**ysnA – dITP/XTP pyrophosphatase in Bacillus subtilis**

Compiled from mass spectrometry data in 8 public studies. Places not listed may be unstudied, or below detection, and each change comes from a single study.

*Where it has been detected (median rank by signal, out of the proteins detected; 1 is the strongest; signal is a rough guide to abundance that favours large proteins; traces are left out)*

* spores and germinating cells	no. 420 of 1500 (1 study)
* pellicle biofilm	no. 750 of 2500 (1 study)
* cultured cells	no. 720 of 1700 (5 studies, 490 to 930)
* spores	no. 690 of 1300 (1 study)

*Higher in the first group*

* 3% ethanol (60 min) vs untreated [Bacillus subtilis PY79 wild-type cells]: 2.3× (n=3)
* 3% ethanol (60 min) vs untreated, in stressosome deletion strain [Bacillus subtilis PY79 cells with clean deletion of rsbRA-rsbS and all other stressosome components]: 1.8× (n=3)
* 3% ethanol (60 min) vs untreated, in rsbRA/rsbS stop-codon strain [Bacillus subtilis PY79 cells with stop codons in rsbRA and rsbS and deletion of other stressosome components]: 3.3× (n=3)
* 30 min at 54 °C vs before heat shock, wild type [Bacillus subtilis cultures grown in LB medium at 37 °C]: 2.4× (n=3)
* 60 min at 54 °C vs before heat shock, wild type [Bacillus subtilis cultures grown in LB medium at 37 °C]: 2.5× (n=3)
* 30 min at 54 °C vs before heat shock, ymcA deletion [Bacillus subtilis cultures grown in LB medium at 37 °C]: 2.6× (n=3)
* 60 min at 54 °C vs before heat shock, ymcA deletion [Bacillus subtilis cultures grown in LB medium at 37 °C]: 3.3× (n=3)

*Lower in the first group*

* ymcA deletion vs wild type, late exponential phase [Bacillus subtilis 168 cells grown in LB]: 1.8× (n=4)
* ymcA deletion vs (p)ppGpp0 parent, late exponential phase [Bacillus subtilis 168 cells grown in LB]: 1.8× (n=4)